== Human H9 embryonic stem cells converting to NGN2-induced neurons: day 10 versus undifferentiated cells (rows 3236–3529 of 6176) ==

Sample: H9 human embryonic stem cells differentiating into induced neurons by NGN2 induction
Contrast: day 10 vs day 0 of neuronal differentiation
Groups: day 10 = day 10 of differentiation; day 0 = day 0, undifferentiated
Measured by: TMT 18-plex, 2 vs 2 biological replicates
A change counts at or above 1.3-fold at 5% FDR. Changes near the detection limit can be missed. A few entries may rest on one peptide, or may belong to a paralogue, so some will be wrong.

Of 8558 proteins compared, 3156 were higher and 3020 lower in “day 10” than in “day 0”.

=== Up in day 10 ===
KLF12 Krueppel-like factor 12: 2.1-fold, 2/2 agree
GPALPP1 GPALPP motifs-containing protein 1: 2.1-fold, 2/2 agree
REEP3 Receptor expression-enhancing protein 3: 2.1-fold, 2/2 agree
MMAB Corrinoid adenosyltransferase MMAB: 2.1-fold, 2/2 agree
NHEJ1 Non-homologous end-joining factor 1: 2.1-fold, 2/2 agree
PTGFRN Prostaglandin F2 receptor negative regulator: 2.1-fold, 2/2 agree
LGALS1 Galectin-1: 2.1-fold, 2/2 agree
TEX264 Testis-expressed protein 264: 2.1-fold, 2/2 agree
PUDP Pseudouridine-5'-phosphatase: 2.1-fold, 2/2 agree
VAPB Vesicle-associated membrane protein-associated protein B/C: 2.1-fold, 2/2 agree
ARMCX3 Armadillo repeat-containing X-linked protein 3: 2.1-fold, 2/2 agree
ADAT1 tRNA-specific adenosine deaminase 1: 2.1-fold, 2/2 agree
RMDN3 Regulator of microtubule dynamics protein 3: 2.1-fold, 2/2 agree
DCLK1 Serine/threonine-protein kinase DCLK1: 2.1-fold, 2/2 agree
RNF123 E3 ubiquitin-protein ligase RNF123: 2.1-fold, 2/2 agree
MAP4K5 Mitogen-activated protein kinase kinase kinase kinase 5: 2.1-fold, 2/2 agree
POMGNT2 Protein O-linked-mannose beta-1,4-N-acetylglucosaminyltransferase 2: 2.1-fold, 2/2 agree
MAPK7 Mitogen-activated protein kinase 7: 2.1-fold, 2/2 agree
CYTH2 Cytohesin-2: 2.1-fold, 2/2 agree
MAST4 Microtubule-associated serine/threonine-protein kinase 4: 2.1-fold, 2/2 agree
BCL7C B-cell CLL/lymphoma 7 protein family member C: 2.1-fold, 2/2 agree
HDGFL3 Hepatoma-derived growth factor-related protein 3: 2.1-fold, 2/2 agree
TMEM200A Transmembrane protein 200A: 2.1-fold, 2/2 agree
PRDX1 Peroxiredoxin-1: 2.1-fold, 2/2 agree
TMEM222 Transmembrane protein 222: 2.1-fold, 2/2 agree
NUDT10 Diphosphoinositol polyphosphate phosphohydrolase 3-alpha: 2.1-fold, 2/2 agree
CD82 CD82 antigen: 2.1-fold, 2/2 agree
PIK3C2B Phosphatidylinositol 4-phosphate 3-kinase C2 domain-containing subunit beta: 2.1-fold, 2/2 agree
VANGL2 Vang-like protein 2: 2.1-fold, 2/2 agree
TIFA TRAF-interacting protein with FHA domain-containing protein A: 2.1-fold, 2/2 agree
LSM7 U6 snRNA-associated Sm-like protein LSm7: 2.1-fold, 2/2 agree
DYNC1LI2 Cytoplasmic dynein 1 light intermediate chain 2: 2.1-fold, 2/2 agree
LZIC Protein LZIC: 2.1-fold, 2/2 agree
PSAP Prosaposin: 2.1-fold, 2/2 agree
DYNC1LI1 Cytoplasmic dynein 1 light intermediate chain 1: 2.1-fold, 2/2 agree
CAPZA1 F-actin-capping protein subunit alpha-1: 2.1-fold, 2/2 agree
ABCC10 ATP-binding cassette sub-family C member 10: 2.1-fold, 2/2 agree
EXOG Nuclease EXOG, mitochondrial: 2.1-fold, 2/2 agree
GATD1 Glutamine amidotransferase-like class 1 domain-containing protein 1: 2.1-fold, 2/2 agree
EIF3J Eukaryotic translation initiation factor 3 subunit J: 2.1-fold, 2/2 agree
MGMT Methylated-DNA--protein-cysteine methyltransferase: 2.1-fold, 2/2 agree
RYR2 Ryanodine receptor 2: 2.1-fold, 2/2 agree
RABGGTA Geranylgeranyl transferase type-2 subunit alpha: 2.1-fold, 2/2 agree
ANXA6 Annexin A6: 2.1-fold, 2/2 agree
COL7A1 Collagen alpha-1(VII) chain: 2.1-fold, 2/2 agree
PBK Lymphokine-activated killer T-cell-originated protein kinase: 2.1-fold, 2/2 agree
GOLGA3 Golgin subfamily A member 3: 2.1-fold, 2/2 agree
TSC1 Hamartin: 2.1-fold, 2/2 agree
MAP4K4 Mitogen-activated protein kinase kinase kinase kinase 4: 2-fold, 2/2 agree
MEGF8 Multiple epidermal growth factor-like domains protein 8: 2-fold, 2/2 agree
PCDHB10 Protocadherin beta-10: 2-fold, 2/2 agree
CSGALNACT2 Chondroitin sulfate N-acetylgalactosaminyltransferase 2: 2-fold, 2/2 agree
PREP Prolyl endopeptidase: 2-fold, 2/2 agree
SESTD1 SEC14 domain and spectrin repeat-containing protein 1: 2-fold, 2/2 agree
SLC25A12 Electrogenic aspartate/glutamate antiporter SLC25A12, mitochondrial: 2-fold, 2/2 agree
ATM Serine-protein kinase ATM: 2-fold, 2/2 agree
CUTA Protein CutA: 2-fold, 2/2 agree
IRAK4 Interleukin-1 receptor-associated kinase 4: 2-fold, 2/2 agree
CRADD Death domain-containing protein CRADD: 2-fold, 2/2 agree
IDH3G Isocitrate dehydrogenase [NAD] subunit gamma, mitochondrial: 2-fold, 2/2 agree
CMTM6 CKLF-like MARVEL transmembrane domain-containing protein 6: 2-fold, 2/2 agree
SCAMP4 Secretory carrier-associated membrane protein 4: 2-fold, 2/2 agree
GNAI2 Guanine nucleotide-binding protein G(i) subunit alpha-2: 2-fold, 2/2 agree
FNDC3A Fibronectin type-III domain-containing protein 3A: 2-fold, 2/2 agree
LSM4 U6 snRNA-associated Sm-like protein LSm4: 2-fold, 2/2 agree
CDC42BPB Serine/threonine-protein kinase MRCK beta: 2-fold, 2/2 agree
CLCN3 H(+)/Cl(-) exchange transporter 3: 2-fold, 2/2 agree
ERO1B ERO1-like protein beta: 2-fold, 2/2 agree
PITPNA Phosphatidylinositol transfer protein alpha isoform: 2-fold, 2/2 agree
TDG G/T mismatch-specific thymine DNA glycosylase: 2-fold, 2/2 agree
ACTR3 Actin-related protein 3: 2-fold, 2/2 agree
ADAP1 Arf-GAP with dual PH domain-containing protein 1: 2-fold, 2/2 agree
NEIL2 Endonuclease 8-like 2: 2-fold, 2/2 agree
NEDD4 E3 ubiquitin-protein ligase NEDD4: 2-fold, 2/2 agree
TRAPPC9 Trafficking protein particle complex subunit 9: 2-fold, 2/2 agree
RGL2 Ral guanine nucleotide dissociation stimulator-like 2: 2-fold, 2/2 agree
ATP2B1 Plasma membrane calcium-transporting ATPase 1: 2-fold, 2/2 agree
CAB39L Calcium-binding protein 39-like: 2-fold, 2/2 agree
LRRFIP2 Leucine-rich repeat flightless-interacting protein 2: 2-fold, 2/2 agree
ITGB1BP1 Integrin beta-1-binding protein 1: 2-fold, 2/2 agree
OSGEPL1 tRNA N6-adenosine threonylcarbamoyltransferase, mitochondrial: 2-fold, 2/2 agree
TMEM120A Transmembrane protein 120A: 2-fold, 2/2 agree
SEPTIN11 Septin-11: 2-fold, 2/2 agree
CCNDBP1 Cyclin-D1-binding protein 1: 2-fold, 2/2 agree
SPAG9 C-Jun-amino-terminal kinase-interacting protein 4: 2-fold, 2/2 agree
DGKH Diacylglycerol kinase eta: 2-fold, 2/2 agree
SPNS1 Protein spinster homolog 1: 2-fold, 2/2 agree
CORO1B Coronin-1B: 2-fold, 2/2 agree
FBLN2 Fibulin-2: 2-fold, 2/2 agree
ZCCHC17 Zinc finger CCHC domain-containing protein 17: 2-fold, 2/2 agree
TLE5 TLE family member 5: 2-fold, 2/2 agree
COL5A3 Collagen alpha-3(V) chain: 2-fold, 2/2 agree
BCL2L11 Bcl-2-like protein 11: 2-fold, 2/2 agree
RMND1 Required for meiotic nuclear division protein 1 homolog: 2-fold, 2/2 agree
RPRD1B Regulation of nuclear pre-mRNA domain-containing protein 1B: 2-fold, 2/2 agree
PANK4 4'-phosphopantetheine phosphatase: 2-fold, 2/2 agree
MPP2 MAGUK p55 subfamily member 2: 2-fold, 2/2 agree
BRF1 Transcription factor IIIB 90 kDa subunit: 2-fold, 2/2 agree
PRKRA Interferon-inducible double-stranded RNA-dependent protein kinase activator A: 2-fold, 2/2 agree
STARD10 START domain-containing protein 10: 2-fold, 2/2 agree
UQCC6 Ubiquinol-cytochrome c reductase complex assembly factor 6: 2-fold, 2/2 agree
LCMT2 tRNA wybutosine-synthesizing protein 4: 2-fold, 2/2 agree
GOLGA7B Golgin subfamily A member 7B: 2-fold, 2/2 agree
CEP126 Centrosomal protein of 126 kDa: 2-fold, 2/2 agree
UBA1 Ubiquitin-like modifier-activating enzyme 1: 2-fold, 2/2 agree
NAV2 Neuron navigator 2: 2-fold, 2/2 agree
GYS1 Glycogen [starch] synthase, muscle: 2-fold, 2/2 agree
DBNL Drebrin-like protein: 2-fold, 2/2 agree
TP53I3 Quinone oxidoreductase PIG3: 2-fold, 2/2 agree
DNAJB2 DnaJ homolog subfamily B member 2: 2-fold, 2/2 agree
INPP4A Inositol polyphosphate-4-phosphatase type I A: 2-fold, 2/2 agree
SH3PXD2B SH3 and PX domain-containing protein 2B: 2-fold, 2/2 agree
PSEN1 Presenilin-1: 2-fold, 2/2 agree
CNTROB Centrobin: 2-fold, 2/2 agree
CAMKK1 Calcium/calmodulin-dependent protein kinase kinase 1: 2-fold, 2/2 agree
MAP3K1 Mitogen-activated protein kinase kinase kinase 1: 2-fold, 2/2 agree
COX4I1 Cytochrome c oxidase subunit 4 isoform 1, mitochondrial: 2-fold, 2/2 agree
STN1 CST complex subunit STN1: 2-fold, 2/2 agree
ZC3H12C Probable ribonuclease ZC3H12C: 2-fold, 2/2 agree
UBQLN1 Ubiquilin-1: 2-fold, 2/2 agree
GRIPAP1 GRIP1-associated protein 1: 2-fold, 2/2 agree
HNRNPLL Heterogeneous nuclear ribonucleoprotein L-like: 2-fold, 2/2 agree
SNX13 Sorting nexin-13: 2-fold, 2/2 agree
PRKACA cAMP-dependent protein kinase catalytic subunit alpha: 2-fold, 2/2 agree
CDC34 Ubiquitin-conjugating enzyme E2 R1: 2-fold, 2/2 agree
HSPA1B Heat shock 70 kDa protein 1B: 2-fold, 2/2 agree
BORCS6 BLOC-1-related complex subunit 6: 2-fold, 2/2 agree
PLBD2 Putative phospholipase B-like 2: 2-fold, 2/2 agree
REM2 GTP-binding protein REM 2: 2-fold, 2/2 agree
DCTN5 Dynactin subunit 5: 2-fold, 2/2 agree
NLGN1 Neuroligin-1: 2-fold, 2/2 agree
DNALI1 Axonemal dynein light intermediate polypeptide 1: 2-fold, 2/2 agree
PREPL Prolyl endopeptidase-like: 2-fold, 2/2 agree
PAFAH1B1 Platelet-activating factor acetylhydrolase IB subunit beta: 2-fold, 2/2 agree
NMT2 Glycylpeptide N-tetradecanoyltransferase 2: 2-fold, 2/2 agree
PRMT6 Protein arginine N-methyltransferase 6: 2-fold, 2/2 agree
GGA1 ADP-ribosylation factor-binding protein GGA1: 2-fold, 2/2 agree
PCDHB2 Protocadherin beta-2: 2-fold, 2/2 agree
TWF1 Twinfilin-1: 2-fold, 2/2 agree
CMBL Carboxymethylenebutenolidase homolog: 2-fold, 2/2 agree
TMEM104 Transmembrane protein 104: 2-fold, 2/2 agree
DCK Deoxycytidine kinase: 2-fold, 2/2 agree
PLCL2 Inactive phospholipase C-like protein 2: 2-fold, 2/2 agree
MAP1LC3B Microtubule-associated protein 1 light chain 3 beta: 2-fold, 2/2 agree
NDUFA9 NADH dehydrogenase [ubiquinone] 1 alpha subcomplex subunit 9, mitochondrial: 2-fold, 2/2 agree
TEAD1 Transcriptional enhancer factor TEF-1: 2-fold, 2/2 agree
VPS16 Vacuolar protein sorting-associated protein 16 homolog: 2-fold, 2/2 agree

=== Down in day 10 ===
MRPS23 Small ribosomal subunit protein mS23: 2-fold, 2/2 agree
SGMS1 Phosphatidylcholine:ceramide cholinephosphotransferase 1: 2-fold, 2/2 agree
RANBP6 Ran-binding protein 6: 2-fold, 2/2 agree
ADA Adenosine deaminase: 2-fold, 2/2 agree
HSPD1 60 kDa heat shock protein, mitochondrial: 2-fold, 2/2 agree
USP39 Ubiquitin carboxyl-terminal hydrolase 39: 2-fold, 2/2 agree
C11orf98 Uncharacterized protein C11orf98: 2-fold, 2/2 agree
RFC2 Replication factor C subunit 2: 1.9-fold, 2/2 agree
BCCIP BRCA2 and CDKN1A-interacting protein: 1.9-fold, 2/2 agree
ALDH1B1 Aldehyde dehydrogenase X, mitochondrial: 1.9-fold, 2/2 agree
SEC14L1 SEC14-like protein 1: 1.9-fold, 2/2 agree
OTUD6B Deubiquitinase OTUD6B: 1.9-fold, 2/2 agree
PPP1CC Serine/threonine-protein phosphatase PP1-gamma catalytic subunit: 1.9-fold, 2/2 agree
NUDT22 Uridine diphosphate glucose pyrophosphatase NUDT22: 1.9-fold, 2/2 agree
MYADM Myeloid-associated differentiation marker: 1.9-fold, 2/2 agree
WDR33 pre-mRNA 3' end processing protein WDR33: 1.9-fold, 2/2 agree
EIF5 Eukaryotic translation initiation factor 5: 1.9-fold, 2/2 agree
TDP2 Tyrosyl-DNA phosphodiesterase 2: 1.9-fold, 2/2 agree
ECD Protein ecdysoneless homolog: 1.9-fold, 2/2 agree
THOC2 THO complex subunit 2: 1.9-fold, 2/2 agree
GTPBP10 GTP-binding protein 10: 1.9-fold, 2/2 agree
SYS1 Protein SYS1 homolog: 1.9-fold, 2/2 agree
CCNF Cyclin-F: 1.9-fold, 2/2 agree
SDHB Succinate dehydrogenase [ubiquinone] iron-sulfur subunit, mitochondrial: 1.9-fold, 2/2 agree
ECHDC3 Enoyl-CoA hydratase domain-containing protein 3, mitochondrial: 1.9-fold, 2/2 agree
STK36 Serine/threonine-protein kinase 36: 1.9-fold, 2/2 agree
XIAP E3 ubiquitin-protein ligase XIAP: 1.9-fold, 2/2 agree
UBR2 E3 ubiquitin-protein ligase UBR2: 1.9-fold, 2/2 agree
CSDE1 Cold shock domain-containing protein E1: 1.9-fold, 2/2 agree
SMNDC1 Survival of motor neuron-related-splicing factor 30: 1.9-fold, 2/2 agree
ZMYM1 Zinc finger MYM-type protein 1: 1.9-fold, 2/2 agree
NCL Nucleolin: 1.9-fold, 2/2 agree
PRPF40B Pre-mRNA-processing factor 40 homolog B: 1.9-fold, 2/2 agree
SMS Spermine synthase: 1.9-fold, 2/2 agree
POLD2 DNA polymerase delta subunit 2: 1.9-fold, 2/2 agree
DAB2 Disabled homolog 2: 1.9-fold, 2/2 agree
PALD1 Paladin: 1.9-fold, 2/2 agree
GPX8 Probable glutathione peroxidase 8: 1.9-fold, 2/2 agree
AGO2 Protein argonaute-2: 1.9-fold, 2/2 agree
SWAP70 Switch-associated protein 70: 1.9-fold, 2/2 agree
LARGE1 Xylosyl- and glucuronyltransferase LARGE1: 1.9-fold, 2/2 agree
ARMCX4 Armadillo repeat-containing X-linked protein 4: 1.9-fold, 2/2 agree
PXYLP1 2-phosphoxylose phosphatase 1: 1.9-fold, 2/2 agree
CDK2AP1 Cyclin-dependent kinase 2-associated protein 1: 1.9-fold, 2/2 agree
CERT1 Ceramide transfer protein: 1.9-fold, 2/2 agree
GALNT12 Polypeptide N-acetylgalactosaminyltransferase 12: 1.9-fold, 2/2 agree
RPS9 Small ribosomal subunit protein uS4: 1.9-fold, 2/2 agree
DUT Deoxyuridine 5'-triphosphate nucleotidohydrolase, mitochondrial: 1.9-fold, 2/2 agree
MACC1 Metastasis-associated in colon cancer protein 1: 1.9-fold, 2/2 agree
ITGB4 Integrin beta-4: 1.9-fold, 2/2 agree
CLSPN Claspin: 1.9-fold, 2/2 agree
UBR4 E3 ubiquitin-protein ligase UBR4: 1.9-fold, 2/2 agree
ZNF444 Zinc finger protein 444: 1.9-fold, 2/2 agree
COL22A1 Collagen alpha-1(XXII) chain: 1.9-fold, 2/2 agree
UBE2J2 Ubiquitin-conjugating enzyme E2 J2: 1.9-fold, 2/2 agree
ZNF507 Zinc finger protein 507: 1.9-fold, 2/2 agree
HERC2 E3 ubiquitin-protein ligase HERC2: 1.9-fold, 2/2 agree
METAP1 Methionine aminopeptidase 1: 1.9-fold, 2/2 agree
NPM3 Nucleoplasmin-3: 1.9-fold, 2/2 agree
ORC4 Origin recognition complex subunit 4: 1.9-fold, 2/2 agree
CDK12 Cyclin-dependent kinase 12: 1.9-fold, 2/2 agree
PCNA Proliferating cell nuclear antigen: 1.9-fold, 2/2 agree
ZC3H3 Zinc finger CCCH domain-containing protein 3: 1.9-fold, 2/2 agree
FOXM1 Forkhead box protein M1: 1.9-fold, 2/2 agree
ABCB8 Mitochondrial potassium channel ATP-binding subunit: 1.9-fold, 2/2 agree
KLHL13 Kelch-like protein 13: 1.9-fold, 2/2 agree
USP42 Ubiquitin carboxyl-terminal hydrolase 42: 1.9-fold, 2/2 agree
ACAD11 Acyl-CoA dehydrogenase family member 11: 1.9-fold, 2/2 agree
PHRF1 PHD and RING finger domain-containing protein 1: 1.9-fold, 2/2 agree
NACA4P Putative nascent polypeptide-associated complex subunit alpha-like protein: 1.9-fold, 2/2 agree
MRPL52 Large ribosomal subunit protein mL52: 1.9-fold, 2/2 agree
BUD13 BUD13 homolog: 1.9-fold, 2/2 agree
ABCE1 ATP-binding cassette sub-family E member 1: 1.9-fold, 2/2 agree
EXTL2 Exostosin-like 2: 1.9-fold, 2/2 agree
ELAC2 Zinc phosphodiesterase ELAC protein 2: 1.9-fold, 2/2 agree
TFRC Transferrin receptor protein 1: 1.9-fold, 2/2 agree
EIF3B Eukaryotic translation initiation factor 3 subunit B: 1.9-fold, 2/2 agree
CC2D1B Coiled-coil and C2 domain-containing protein 1B: 1.9-fold, 2/2 agree
CSNK1D Casein kinase I isoform delta: 1.9-fold, 2/2 agree
AMOTL2 Angiomotin-like protein 2: 1.9-fold, 2/2 agree
LMO7 LIM domain only protein 7: 1.9-fold, 2/2 agree
SEMA4D Semaphorin-4D: 1.9-fold, 2/2 agree
SFSWAP Splicing factor, suppressor of white-apricot homolog: 1.9-fold, 2/2 agree
TMEM163 Transmembrane protein 163: 1.9-fold, 2/2 agree
BET1L BET1-like protein: 1.9-fold, 2/2 agree
PRIM1 DNA primase small subunit: 1.9-fold, 2/2 agree
EEF1AKMT4-ECE2 EEF1AKMT4-ECE2 readthrough transcript protein: 1.9-fold, 2/2 agree
HM13 Signal peptide peptidase: 1.9-fold, 2/2 agree
LTBP1 Latent-transforming growth factor beta-binding protein 1: 1.9-fold, 2/2 agree
DSCC1 Sister chromatid cohesion protein DCC1: 1.9-fold, 2/2 agree
ARL6IP4 ADP-ribosylation factor-like protein 6-interacting protein 4: 1.9-fold, 2/2 agree
PRIM2 DNA primase large subunit: 1.9-fold, 2/2 agree
NSUN5 28S rRNA (cytosine-C(5))-methyltransferase: 1.9-fold, 2/2 agree
SPTLC2 Serine palmitoyltransferase 2: 1.9-fold, 2/2 agree
C1QBP Complement component 1 Q subcomponent-binding protein, mitochondrial: 1.9-fold, 2/2 agree
NDOR1 NADPH-dependent diflavin oxidoreductase 1: 1.9-fold, 2/2 agree
ARHGEF2 Rho guanine nucleotide exchange factor 2: 1.9-fold, 2/2 agree
ZNF616 Zinc finger protein 616: 1.9-fold, 2/2 agree
EEF1A1 Elongation factor 1-alpha 1: 1.9-fold, 2/2 agree
RPS10 Small ribosomal subunit protein eS10: 1.9-fold, 2/2 agree
ALG8 Dolichyl pyrophosphate Glc1Man9GlcNAc2 alpha-1,3-glucosyltransferase: 1.9-fold, 2/2 agree
RPS28 Small ribosomal subunit protein eS28: 1.9-fold, 2/2 agree
EIF4A1 Eukaryotic initiation factor 4A-I: 1.9-fold, 2/2 agree
NOP56 Nucleolar protein 56: 1.9-fold, 2/2 agree
STARD13 StAR-related lipid transfer protein 13: 1.9-fold, 2/2 agree
CDC37 Hsp90 co-chaperone Cdc37: 1.9-fold, 2/2 agree
EIF3A Eukaryotic translation initiation factor 3 subunit A: 1.9-fold, 2/2 agree
PRPF3 U4/U6 small nuclear ribonucleoprotein Prp3: 1.9-fold, 2/2 agree
THOC7 THO complex subunit 7: 1.9-fold, 2/2 agree
TGS1 Trimethylguanosine synthase: 1.9-fold, 2/2 agree
OGFOD1 Prolyl 3-hydroxylase OGFOD1: 1.9-fold, 2/2 agree
RBFA Putative ribosome-binding factor A, mitochondrial: 1.9-fold, 2/2 agree
ZNF638 Zinc finger protein 638: 1.9-fold, 2/2 agree
PASK PAS domain-containing serine/threonine-protein kinase: 1.9-fold, 2/2 agree
GATAD2A Transcriptional repressor p66-alpha: 1.9-fold, 2/2 agree
GCC2 GRIP and coiled-coil domain-containing protein 2: 1.9-fold, 2/2 agree
KNL1 Outer kinetochore KNL1 complex subunit KNL1: 1.9-fold, 2/2 agree
LMCD1 LIM and cysteine-rich domains protein 1: 1.9-fold, 2/2 agree
GMPR2 GMP reductase 2: 1.9-fold, 2/2 agree
CLK2 Dual specificity protein kinase CLK2: 1.9-fold, 2/2 agree
P3H1 Prolyl 3-hydroxylase 1: 1.9-fold, 2/2 agree
POLA1 DNA polymerase alpha catalytic subunit: 1.9-fold, 2/2 agree
BRWD1 Bromodomain and WD repeat-containing protein 1: 1.9-fold, 2/2 agree
TXNDC5 Thioredoxin domain-containing protein 5: 1.9-fold, 2/2 agree
RAN GTP-binding nuclear protein Ran: 1.9-fold, 2/2 agree
TRERF1 Transcriptional-regulating factor 1: 1.9-fold, 2/2 agree
PTRHD1 Putative peptidyl-tRNA hydrolase PTRHD1: 1.9-fold, 2/2 agree
GTPBP4 GTP-binding protein 4: 1.9-fold, 2/2 agree
A0A0B4J2A0 readthrough, FGGY_N domain-containing protein: 1.9-fold, 2/2 agree
NHP2 H/ACA ribonucleoprotein complex subunit 2: 1.9-fold, 2/2 agree
MAP3K4 Mitogen-activated protein kinase kinase kinase 4: 1.9-fold, 2/2 agree
MKLN1 Muskelin: 1.9-fold, 2/2 agree
CACTIN Splicing factor Cactin: 1.9-fold, 2/2 agree
SNX5 Sorting nexin-5: 1.9-fold, 2/2 agree
PLIN3 Perilipin-3: 1.9-fold, 2/2 agree
NMRAL1 NmrA-like family domain-containing protein 1: 1.9-fold, 2/2 agree
ESS2 Splicing factor ESS-2 homolog: 1.9-fold, 2/2 agree
MRPL10 Large ribosomal subunit protein uL10m: 1.9-fold, 2/2 agree
VPS13D Intermembrane lipid transfer protein VPS13D: 1.9-fold, 2/2 agree
TNIK TRAF2 and NCK-interacting protein kinase: 1.9-fold, 2/2 agree
LRPPRC Leucine-rich PPR motif-containing protein, mitochondrial: 1.9-fold, 2/2 agree
EXOSC5 Exosome complex component RRP46: 1.9-fold, 2/2 agree
PMF1 Polyamine-modulated factor 1: 1.9-fold, 2/2 agree
CHEK2 Serine/threonine-protein kinase Chk2: 1.9-fold, 2/2 agree
BRIP1 Fanconi anemia group J protein: 1.9-fold, 2/2 agree
FTSJ1 tRNA (cytidine(32)/guanosine(34)-2'-O)-methyltransferase: 1.9-fold, 2/2 agree
RPS2 Small ribosomal subunit protein uS5: 1.9-fold, 2/2 agree